## Amuc_1613, NADH dehydrogenase (Ubiquinone) 24 kDa subunit, Akkermansia muciniphila

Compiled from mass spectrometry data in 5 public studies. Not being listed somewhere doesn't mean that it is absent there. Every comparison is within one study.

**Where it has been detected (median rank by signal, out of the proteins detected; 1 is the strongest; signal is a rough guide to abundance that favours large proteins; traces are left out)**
* cultured cells | no. 160 of 710 (3 studies, 58 to 470)
* feces (Mus musculus with Bacteroides caecimuris with Akkermansia muciniphila) | no. 1400 of 3900 (1 study)

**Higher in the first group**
* added Akkermansia muciniphila vs Bacteroides caecimuris alone, in control mice [feces of gnotobiotic mice colonized with Bacteroides caecimuris]: quantified only in wild type, +Akkermansia (n=6)
* added Akkermansia muciniphila vs Bacteroides caecimuris alone, in Hsp60-deleted mice [feces of gnotobiotic mice colonized with Bacteroides caecimuris]: quantified only in Hsp60 deletion, +Akkermansia (n=6)

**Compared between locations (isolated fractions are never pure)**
* extracellular vesicles vs EV-free supernatant [secreted fractions of Akkermansia muciniphila culture medium]: 14-fold lower (n=3)